**PLEOSDRAFT_30562 60S ribosomal protein L8 in Pleurotus ostreatus [A0A067NEY2]**

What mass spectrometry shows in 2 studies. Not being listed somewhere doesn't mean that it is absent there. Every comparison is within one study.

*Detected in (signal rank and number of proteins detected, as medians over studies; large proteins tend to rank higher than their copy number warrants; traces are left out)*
• cultured cells [rank 86 of 3500 (2 studies, 61 to 110)]

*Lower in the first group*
• Pleurotus ostreatus mycelium grown in submerged culture; xylose only vs glucose only as carbon source: 1.9-fold (n=2)
• Pleurotus ostreatus mycelium grown in submerged culture; 30% glucose/70% xylose vs glucose only as carbon source: 1.8-fold (n=2)